## AK4, Adenylate kinase 4, mitochondrial in Macaca fascicularis

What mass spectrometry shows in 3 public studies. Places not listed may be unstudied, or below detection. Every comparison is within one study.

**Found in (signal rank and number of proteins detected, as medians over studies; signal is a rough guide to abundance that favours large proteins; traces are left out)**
- liver; #600 of 4300 (1 study)
- spinal cord; #1300 of 5200 (1 study)
- cerebral cortex; #1500 of 5300 (1 study)

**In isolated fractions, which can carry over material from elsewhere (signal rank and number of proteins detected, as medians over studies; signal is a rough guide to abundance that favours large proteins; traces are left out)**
- cerebral cortex, synaptosomes; #330 of 7900 (1 study)